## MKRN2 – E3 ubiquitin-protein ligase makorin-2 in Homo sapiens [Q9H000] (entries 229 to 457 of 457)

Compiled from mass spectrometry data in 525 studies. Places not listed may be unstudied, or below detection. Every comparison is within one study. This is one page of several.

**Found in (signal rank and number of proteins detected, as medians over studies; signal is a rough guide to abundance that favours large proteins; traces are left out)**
- Hep3B2.1-7 cells	rank 3700 of 6600 (1 study)
- HepG2 cells	rank 3900 of 7400 (10 studies, middle half 3400 to 4200)
- ARPE-19 cells	rank 3700 of 6600 (2 studies, 3400 to 4000)
- HaCaT cells	rank 4000 of 7500 (2 studies, 3600 to 4400)
- PLB-985 cells	rank 3500 of 5900 (1 study)
- pancreatic islets	rank 3500 of 5800 (2 studies, 3100 to 4000)
- WM239A cells	rank 3900 of 7200 (1 study)
- A549 cells	rank 3900 of 7100 (16 studies, middle half 2700 to 4300)
- left atrium	rank 3400 of 5300 (1 study)
- MOLM-13 cells	rank 3500 of 5800 (3 studies, 1200 to 4100)
- T47D cells	rank 3700 of 6400 (2 studies, 3400 to 4000)
- granulosa cells	rank 3500 of 5700 (1 study)
- low-grade serous ovarian carcinoma cell lines	rank 3400 of 5500 (1 study)
- kidney	rank 3700 of 6400 (1 study)
- keratinocytes	rank 3300 of 4900 (1 study)
- T24 cells	rank 4100 of 7700 (2 studies, 3100 to 5200)
- ovarian tumor	rank 4100 of 7700 (2 studies, 2700 to 5400)
- bronchial epithelial cells (Homo sapiens with Severe acute respiratory syndrome coronavirus 2)	rank 3400 of 5400 (1 study)
- PANC-1 cells	rank 4200 of 8200 (2 studies, 3900 to 4600)
- embryoid bodies	rank 4000 of 7200 (1 study)
- iPSC-derived neural cells	rank 4300 of 8300 (1 study)
- HEL92.1.7 cells	rank 3600 of 5800 (1 study)
- iPSC-derived midbrain dopaminergic neurons	rank 3900 of 6800 (2 studies, 3800 to 3900)
- Kasumi-1 cells	rank 3400 of 5200 (2 studies, 2900 to 3900)
- prostate cancer cells	rank 4600 of 9600 (1 study)
- BJ-5ta cells	rank 3800 of 6400 (1 study)
- sperm	rank 3300 of 5000 (3 studies, 3000 to 3400)
- trophectoderm-like cells	rank 4400 of 8600 (1 study)
- ME-1 cells	rank 3600 of 5800 (1 study)
- EGI-1 cells	rank 3600 of 5800 (1 study)
- bronchoalveolar lavage fluid	rank 3200 of 4600 (1 study)
- dentate gyrus	rank 3300 of 4900 (1 study)
- breast tumor	rank 3600 of 5700 (2 studies, 3000 to 4100)
- gastric cancer cell lines	rank 4100 of 7500 (1 study)
- thoracic aorta	rank 3900 of 6800 (1 study)
- HPAC cells	rank 3700 of 6100 (1 study)
- KG-1a cells	rank 3700 of 6000 (1 study)
- synovial fibroblasts	rank 3700 of 6000 (1 study)
- GP2d cells	rank 3800 of 6200 (1 study)
- AMO-1 cells	rank 3500 of 5300 (1 study)
- DLD-1 cells	rank 4500 of 8900 (3 studies, 3500 to 5100)
- HCT-15 cells	rank 3700 of 5900 (2 studies, 3400 to 4000)
- DU145 cells	rank 3800 of 6200 (2 studies, 3500 to 4100)
- iPSC-derived myoblasts	rank 3600 of 5700 (1 study)
- cardiac organoids	rank 3900 of 6600 (1 study)
- bronchial epithelial cells (Homo sapiens with Severe acute respiratory syndrome-related coronavirus)	rank 3500 of 5400 (1 study)
- AC16 cells	rank 3900 of 6500 (2 studies, 3400 to 4400)
- NCI-H2030 cells	rank 4300 of 7900 (1 study)
- iPSC-derived endothelial cells	rank 4000 of 6700 (1 study)
- neural stem cells	rank 4400 of 8400 (2 studies, 4300 to 4500)
- brain organoids (Homo sapiens with Oropouche virus)	rank 3500 of 5200 (1 study)
- A549-ACE2 cells (Homo sapiens with Severe acute respiratory syndrome-related coronavirus)	rank 3700 of 5700 (1 study)
- brain	rank 3900 of 6300 (1 study)
- A549 cells (Homo sapiens with Influenza A virus)	rank 4600 of 8800 (2 studies, 3800 to 5400)
- CD4+CCR6+ T cells	rank 3500 of 5000 (1 study)
- neural progenitor cells	rank 4200 of 7500 (2 studies, 3800 to 4700)
- colon organoids	rank 4300 of 7500 (1 study)
- memory T cells	rank 3700 of 5500 (1 study)
- Ramos cells	rank 4000 of 6600 (1 study)
- adrenal gland	rank 4100 of 6900 (2 studies, 3800 to 4400)
- medulloblastoma tumor	rank 4500 of 8300 (1 study)
- liver sinusoidal endothelial cells	rank 4100 of 6800 (1 study)
- HUVEC	rank 4000 of 6500 (5 studies, 2900 to 4200)
- HT-1080 cells	rank 4600 of 8500 (2 studies, 4400 to 4800)
- HFFF-TERT fibroblasts (Homo sapiens with human cytomegalovirus)	rank 3800 of 5800 (1 study)
- Hs 578T cells	rank 3800 of 5800 (1 study)
- UT-7 cells	rank 3900 of 5900 (1 study)
- valve interstitial cells	rank 4400 of 7600 (1 study)
- KM12L4a cells	rank 3800 of 5600 (1 study)
- EOL-1 cells	rank 3900 of 5900 (1 study)
- lung	rank 5000 of 9800 (2 studies, 4500 to 5600)
- KM12C cells	rank 4200 of 6800 (1 study)
- iPSC-derived retinal pigment epithelium	rank 4400 of 7600 (1 study)
- iPSC-derived cardiac cells	rank 4200 of 6800 (1 study)
- NB4 cells	rank 3900 of 6000 (1 study)
- naive T cells	rank 3800 of 5400 (1 study)
- colon goblet cells	rank 4200 of 6800 (1 study)
- HUVEC-CS cells	rank 3900 of 5900 (1 study)
- mobilized peripheral blood CD34+ cells	rank 4700 of 8300 (1 study)
- cultured cancer cells	rank 4700 of 8300 (1 study)
- cerebral organoids	rank 4300 of 7200 (4 studies, 3700 to 4600)
- melanoma	rank 4400 of 7400 (2 studies, 3900 to 4900)
- 1BR3-hTERT cells	rank 4400 of 7400 (1 study)
- peripheral blood leukemia cells	rank 3900 of 5800 (1 study)
- iPSC-derived microglia	rank 4200 of 6700 (2 studies, 4200 to 4300)
- Calu-3 cells (Homo sapiens with Severe acute respiratory syndrome coronavirus 2)	rank 4400 of 7400 (3 studies, 4300 to 4500)
- EBC-1 cells	rank 4300 of 7100 (1 study)
- medulloblastoma	rank 4500 of 7700 (2 studies, 4400 to 4600)
- retinal pigment epithelium	rank 4400 of 7100 (1 study)
- SET-2 cells	rank 4000 of 5900 (1 study)
- bone marrow mesenchymal stromal cells	rank 4000 of 5800 (1 study)
- LNCaP cells	rank 4100 of 6300 (3 studies, 4100 to 4800)
- organotypic epidermis	rank 4300 of 6700 (1 study)
- Calu-3 cells	rank 4500 of 7400 (2 studies, 4200 to 4800)
- MCF10A cells	rank 4500 of 7300 (4 studies, 4000 to 5000)
- SK-N-BE(2) cells	rank 4600 of 7600 (1 study)
- NCI-H660 cells	rank 5100 of 9500 (1 study)
- Caco-2 cells (Homo sapiens with Severe acute respiratory syndrome coronavirus 2)	rank 4500 of 7400 (1 study)
- umbilical vein endothelial cells	rank 4200 of 6300 (2 studies, 3800 to 4600)
- colorectal tumor	rank 5300 of 10000 (1 study)
- Caco-2 cells	rank 4600 of 7400 (1 study)
- SW1990 cells	rank 4400 of 7000 (1 study)
- induced pluripotent stem cells	rank 4700 of 8000 (5 studies, 4400 to 5100)
- SKM-1 cells	rank 4100 of 6000 (1 study)
- LS1034 cells	rank 4700 of 7900 (1 study)
- peripheral blood mononuclear cells	rank 4200 of 6300 (1 study)
- LNCaP AI cells	rank 4400 of 6700 (1 study)
- metastatic pancreatic ductal adenocarcinoma tumor	rank 4500 of 7000 (1 study)
- MV4-11 cells	rank 4500 of 7000 (4 studies, 3900 to 5100)
- leukemic stem/progenitor cells	rank 4800 of 7800 (1 study)
- CD34+ hematopoietic stem/progenitor cells	rank 4500 of 7000 (1 study)
- MIA PaCa-2 cells	rank 4500 of 6800 (3 studies, 3400 to 4500)
- transplanted colon organoids	rank 4500 of 6700 (1 study)
- Merkel cell carcinoma xenograft tumor (Homo sapiens with Mus musculus)	rank 5700 of 11000 (1 study)
- MEL202 R625G-DEG cells	rank 4900 of 7900 (1 study)
- KBM-7 cells	rank 4900 of 7500 (1 study)
- SK-MEL-2 cells	rank 4600 of 6600 (1 study)
- BE(2)-C cells	rank 4900 of 7400 (1 study)
- HFFF2 cells	rank 4600 of 6700 (1 study)
- Ewing sarcoma cells	rank 5000 of 7300 (1 study)
- MAST109 cells	rank 5500 of 8700 (1 study)
- 22Rv1 cells	rank 5000 of 7300 (1 study)
- KCNR cells	rank 5900 of 8700 (1 study)
- Mast97 cells	rank 5900 of 8700 (1 study)
- HT-29 cells	rank 6100 of 9100 (3 studies, 1400 to 6300)

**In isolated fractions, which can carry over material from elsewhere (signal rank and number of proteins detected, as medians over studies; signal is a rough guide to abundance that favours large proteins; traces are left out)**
- IMR-90 cells, insoluble fraction	rank 660 of 7300 (1 study)

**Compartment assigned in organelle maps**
- nucleus	U2OS cells, Flp-In 293 cells, HEK293 cells, CFBE41o- cells

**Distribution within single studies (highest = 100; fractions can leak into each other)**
- pleura cancer cell lines 100, haematopoietic and lymphoid cancer cell lines 97, thyroid cancer cells 80, central nervous system cancer cell lines 75, down to upper aerodigestive tract cancer cell lines 37
- HCC1937 cells 100, BT-549 cells 77, HCC1954 cells 74, LCC2 cells 73, down to SK-BR-3 cells 48
- MDA-MB-157 cells 100, HCC38 cells 86, T47D cells 76, CAL-51 cells 74, down to HCC1419 cells 48
- foreskin fibroblasts 100, embryoid bodies 72, induced pluripotent stem cells 46
- MM6 cells 100, U-937 cells 98, MM1 cells 72, RS4;11 cells 63, down to OCI-AML2 cells 31
- RPMI-7951 cells 100, A375 cells 78, G-361 cells 67, SH-4 cells 52, down to SK-MEL-3 cells 42
- HEK293T cells 100, Jurkat cells 84, SK-N-AS cells 42, CAL-33 cells 17
- HEK293T cells 100, RPE1 cells 69, HCT116 cells 59, U2OS cells 39
- SNU-387 cells 100, SNU-182 cells 69, PH5CH hepatocytes 66, HuH-6 cells 56, down to PLC/PRF/5 cells 17
- LPS141 cells 100, Jurkat cells 82, K562 cells 81, NCI-H1975 cells 73, down to NCI-H2030 cells 27
- SNU-387 cells 100, SNU-182 cells 69, PH5CH cells 66, PH5CH-LTm cells 62, down to PLC/PRF/5 cells 17
- GIN28 cells 100, GIN31 cells 93, GIN8 cells 61, astrocytes 16
- JHOC-5 cells 100, SK-OV-3 cells 49, ES-2 cells 38, IGROV1 cells 32, down to CaOV3 cells 21
- fractions of HEK293T cells: REEP5-positive ER membrane vesicles 100, microsomes 66, whole 48

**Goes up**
- 22Rv1 prostate cancer cells vs benign RWPE-1 cells, both in MEM — human 22Rv1 prostate cancer cells vs human RWPE-1 benign prostate epithelial cells — 1.8× (n=3)
- NS1 G184R vs NS1 G184 virus (dsRNA-binding mutant, F103/M106 background) — human A549 cells — 1.7× (n=6)
- EBV infection (14 days) vs uninfected — primary B cells isolated from human peripheral blood and cultured — 1.3× (n=3)
- SARS-CoV-2 infection (24 h) vs mock — human Calu-3 cells — 1.4× (n=3)
- embryoid bodies vs iPSCs — embryoid bodies differentiated from human hi12 iPSCs vs human hi12 induced pluripotent stem cells — 1.5× (n=3)
- HSV-1 RF (3 h) vs mock — nuclear fraction of primary human foreskin fibroblasts — 2.2× (n=3)
- MG132 (from 2 h after infection) vs no MG132, in vaccinia virus infection at 12 h — human HFFF-TERT fibroblasts — 1.4× (n=3)
- Ngn2-induced neurons (18 days) vs hiPSCs — human hiPSC-derived Ngn2-induced neurons vs human hiPSCs — 1.7× (n=2)
- day 2 vs day 0 of neuronal differentiation — H9 human embryonic stem cells differentiating into induced neurons by NGN2 induction — 1.5× (n=2)
- day 4 vs day 0 of neuronal differentiation — H9 human embryonic stem cells differentiating into induced neurons by NGN2 induction — 1.6× (n=2)
- day 6 vs day 0 of neuronal differentiation — H9 human embryonic stem cells differentiating into induced neurons by NGN2 induction — 1.5× (n=2)
- day 8 vs day 0 of neuronal differentiation — H9 human embryonic stem cells differentiating into induced neurons by NGN2 induction — 1.5× (n=2)
- day 12 vs day 0 of neuronal differentiation — H9 human embryonic stem cells differentiating into induced neurons by NGN2 induction — 1.5× (n=2)
- chronic BRAF-inhibitor resistant vs parental, both DMSO-treated — human K029A melanoma cells — 1.3× (n=3)
- LNCaP prostate cancer cells vs benign RWPE-1 cells, both in MEM — human LNCaP prostate cancer cells vs human RWPE-1 benign prostate epithelial cells — 1.6× (n=3)
- doxycycline-induced expanded PABPN1 (Ala16) vs vehicle — soluble nuclear fraction of human MB135 myoblasts with inducible PABPN1 Ala16 — 2.1× (n=3)
- ONECUT2 induction with doxycycline vs uninduced — human NCI-H510 small cell lung cancer cells with doxycycline-inducible ONECUT2 — 2× (n=4)
- DOT1L inhibitor plus EZH2 inhibitor vs DMSO — human OCI-Ly8 diffuse large B cell lymphoma cells — 5.4× (n=4)
- PC3 prostate cancer cells vs benign RWPE-1 cells, both in MEM — human PC3 prostate cancer cells vs human RWPE-1 benign prostate epithelial cells — 5.4× (n=3)
- 8 days vs 0 min of differentiation — human pluripotent stem cells differentiating into cerebral organoids — 1.6× (n=4)

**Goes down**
- 24 h after induction vs uninduced, both DMSO vehicle — chromatin fraction of human BLaER1 cells — 1.8× (n=3)
- Torin vs DMSO — cultured human cells (FamC set) — 1.3× (n=4)
- STM METTL3 inhibitor vs DMSO — cultured human cells — 1.5× (n=4)
- vaccinia virus 12 h vs 18 h mock — human HFFF-TERT fibroblasts — 1.3× (n=3)
- vaccinia virus 18 h vs 18 h mock — human HFFF-TERT fibroblasts — 1.8× (n=3)
- MVA infection (4 h) vs mock-infected — human HFFF-TERT telomerase-immortalised foreskin fibroblasts — 1.5× (n=2)
- MVA infection (8 h) vs mock-infected — human HFFF-TERT telomerase-immortalised foreskin fibroblasts — 1.5× (n=2)
- MVA infection (12 h) vs mock-infected — human HFFF-TERT telomerase-immortalised foreskin fibroblasts — 1.5× (n=2)
- MVA infection (18 h) vs mock-infected — human HFFF-TERT telomerase-immortalised foreskin fibroblasts — 1.4× (n=2)
- MVA infection with cytosine arabinoside (18 h) vs mock-infected — human HFFF-TERT telomerase-immortalised foreskin fibroblasts — 1.5× (n=2)
- PHD2 and GSTP1 double knockout vs control — human HT29 colorectal cancer cells — 1.7× (n=3)
- iPSC 201B7 vs parental dermal fibroblasts — human induced pluripotent stem cells 201B7 vs human dermal fibroblasts HDF1388 in culture — 1.7× (n=3)
- day 21 of neuronal differentiation vs undifferentiated iPSCs — human KOLF2.1J iPSCs differentiated into neurons in culture — 79× (n=5)
- heat shock (1 h recovery) vs mock shock — NP-40-soluble proteins of human K562 cells — 1.3× (n=3)
- lymphocyte-rich hepatocellular carcinoma vs adjacent normal tissue — formalin-fixed paraffin-embedded liver tissue from patients with hepatocellular carcinoma — 1.6× (n=13)
- doxycycline-induced expanded PABPN1 (Ala16) vs vehicle — cytosolic fraction of human MB135 myoblasts with inducible PABPN1 Ala16 — 1.6× (n=3)
- STARD7 shRNA knockdown vs control shRNA — human MCF7 breast cancer cells — 2.9× (n=3)
- WEHI-092 (10 µM, 24 h) vs DMSO — human MDA-MB-231 breast cancer cells — 1.8× (n=5)
- FT709 (10 µM, 24 h) vs DMSO — human MDA-MB-231 breast cancer cells — 2.2× (n=4)
- WEHI-092 (10 µM, 24 h) vs DMSO — human MDA-MB-231 breast cancer cells — 2× (n=4)
- WEHI-092 (24 h) vs DMSO — human MDA-MB-231 breast cancer cells — 1.8× (n=5)
- radioresistant vs parental (radiosensitive) — human MDA-MB-231 triple-negative breast cancer cells — 1.9× (n=3)
- FT709 (10 µM, 24 h) vs DMSO — human MiaPaCa-2 pancreatic cancer cells — 2× (n=6)
- WEHI-092 (10 µM, 24 h) vs DMSO — human MiaPaCa-2 pancreatic cancer cells — 2.2× (n=5)
- doxycycline-induced CDS2 knockout vs DMSO vehicle — human OMM2.5 uveal melanoma cells expressing Cas9 with a doxycycline-inducible CDS2 sgRNA — 1.4× (n=3)
- long-term zinc treatment vs untreated — human PC-3 prostate cancer cells — 1.6× (n=3)
- doxycycline-induced EWSR1-FLI1 knockdown vs untreated — human RD-ES Ewing sarcoma cells with doxycycline-inducible EWSR1-FLI1 shRNA — 1.8× (n=3)
- differentiated vs undifferentiated, wild type — human SH-SY5Y neuroblastoma cells — 2.1× (n=3)
- retinoic acid in 10% FBS for 6 days vs undifferentiated — human SH-SY5Y neuroblastoma cells — 2× (n=3)
- retinoic acid then retinoic acid plus TPA in 10% FBS for 6 days vs undifferentiated — human SH-SY5Y neuroblastoma cells — 2× (n=3)
- retinoic acid in 3% FBS for 6 days vs undifferentiated — human SH-SY5Y neuroblastoma cells — 1.8× (n=3)
- retinoic acid then retinoic acid plus TPA in 3% FBS for 6 days vs undifferentiated — human SH-SY5Y neuroblastoma cells — 1.6× (n=3)
- MVA infection (12 h) vs mock-infected (12 h) — PMA-differentiated human THP-1 macrophages — 1.4× (n=2)
- MVA infection with cytosine arabinoside (12 h) vs mock-infected (12 h) — PMA-differentiated human THP-1 macrophages — 1.4× (n=2)

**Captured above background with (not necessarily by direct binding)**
- anti-SND1 pull-down vs IgG, SARS-CoV-2 infected cells — co-immunoprecipitations from human A549-ACE2 cells — 2.1× (n=2)
- BirA*-GR pull-down vs BirA* alone, both vehicle-treated — BioID streptavidin pull-downs of BirA*-GR from human Flp-In T-REx 293 cells vs streptavidin pull-downs of BirA* control from human Flp-In T-REx 293 cells — 22× (n=2)
- FLAG-TurboID-UPF1 vs FLAG-TurboID alone, in SMG7 knockout cells with SMG5 knockdown — streptavidin pull-downs of biotinylated proteins from human Flp-In T-REx 293 cells expressing FLAG-TurboID constructs — quantified only in UPF1 KO+SMG5 KD (n=3)
- RNA4.9 sense probe vs antisense probe — lncRNA RAP-MS pull-downs from human foreskin fibroblasts lytically infected with HCMV Toledo — quantified only in RNA4.9 sense (n=2)
- GFP-FIP200 pull-down vs GFP alone, EBSS starvation for 2 h — GFP-Trap pull-downs from doxycycline-induced human Flp-In T-REx 293 cells — 2.4× (n=3)
- FAM134C homodimer pull-down vs Venus fragments alone — anti-GFP pull-downs from human HEK293T cells transiently expressing split-Venus fragments — quantified only in FAM134C homodimer (n=3)
- wild-type TTP-APEX2 pull-down vs GFP-APEX2 control — streptavidin pull-downs of APEX2-labelled proteins from doxycycline-induced human HEK293T cells expressing APEX2 fusion constructs — 2.5× (n=3)
- Flag-p62 pull-down vs empty vector pull-down — anti-Flag pull-downs from human HEK293T cells — quantified only in Flag-p62 (n=3)
- ATG7(2) pull-down vs empty vector pull-down — anti-FLAG pull-downs from human Huh7 cells — quantified only in ATG7(2) bait (n=3)
- anti-DCAF1 pull-down vs IgG pull-down, VPR08 (300)-treated cells — immunoprecipitates from human JJN3 myeloma cells — 2.1× (n=3)
- UV crosslinked vs non-crosslinked — RNA-binding protein eRIC pull-downs from cultured patient-derived human osteosarcoma cells — 2.2× (n=8)
- poly(A:U) vs poly(U) — nucleic acid affinity pull-downs from lysates of human THP-1 cells — quantified only in poly(A:U) (n=4)
- G3BP1-APEX vs NES-APEX pull-down, both with DMSO and arsenate stress — streptavidin pull-downs of APEX-biotinylated proteins from tetracycline-induced human U2OS cells under sodium arsenate stress — 2.4× (n=3)
- MX2-TurboID fusion vs TurboID released from MX2 (T2A control), no interferon — streptavidin pull-downs of biotinylated proteins from human U87-MG cells expressing doxycycline-induced MX2 constructs with TurboID — 6.3× (n=4)
- MX2-TurboID fusion vs TurboID released from MX2 (T2A control), both infected with HSV-1 — streptavidin pull-downs of biotinylated proteins from human U87-MG cells expressing doxycycline-induced MX2 constructs with TurboID — 4.3× (n=4)

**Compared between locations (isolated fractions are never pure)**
- cancer-associated fibroblasts vs cancer cell lines — Homo sapiens — 2× higher (n=3)
- nucleus vs cytosol, resting cells — Homo sapiens CD4+ T cells — 1.7× lower (n=3)
- fibroblasts vs iPSCs — Homo sapiens — 2× higher (n=3)
- foreskin fibroblasts vs H9 embryonic stem cells — Homo sapiens — 1.5× higher (n=3)
- foreskin fibroblasts vs HS980 embryonic stem cells — Homo sapiens — 1.5× higher (n=3)
- hiPS cells vs HEK293 cells, both carrying inducible KRAB-dCas9 — Homo sapiens — 5.9× lower (n=3)
- nucleus vs whole cell input — human neural stem cells — 1.6× higher (n=4)
- nucleus vs cytosol — human neural stem cells — 1.7× higher (n=4)

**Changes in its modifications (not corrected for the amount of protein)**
- S115 phosphorylation (Q9H000): HBSS starvation (1 h) vs fed DMEM — human A549 cells — 2.3× lower (n=6)
- S115 phosphorylation (Q9H000): USP7 inhibitor (4 h) vs untreated — human retinal pigment epithelial cells — 1.4× higher (n=2)
- S115 phosphorylation (Q9H000): okadaic acid vs untreated — human retinal pigment epithelial cells — 2.4× higher (n=3)
- S139 phosphorylation (Q9H000): 30 min anti-IgM stimulation vs unstimulated, both with DMSO solvent — human BL-2 Burkitt lymphoma cells — 1.5× higher (n=2)
- S139 phosphorylation (Q9H000): 10% serum (10 min) vs untreated — human cardiac myocytes (HCM) in culture — 1.7× higher (n=4)
- S139 phosphorylation (Q9H000): 10% serum (10 min) vs untreated — human DLD-1 cells — 1.7× higher (n=4)
- S139 phosphorylation (Q9H000): 500 nM HSND80 (4 h) vs DMSO — human MDA-MB-231 breast cancer cells — 2.1× lower (n=4)
- S139 phosphorylation (Q9H000): 10% serum (10 min) vs untreated — human ML-1 cells — 1.6× higher (n=4)
- S139 phosphorylation (Q9H000): LB-100 (4 µM, 12 h) vs untreated — human SW-480 colorectal adenocarcinoma cells — 1.8× higher (n=4)
- S365 phosphorylation (Q9H000): Prostetin (250 nM, 1 h) vs DMSO, both stimulated with bFGF — human D425 medulloblastoma cells — 2.8× higher (n=3)
- S96 phosphorylation (Q9H000): vvDD-IL2 vaccinia virus infection vs mock — human PANC-1 pancreatic carcinoma cells — 3.1× higher (n=4)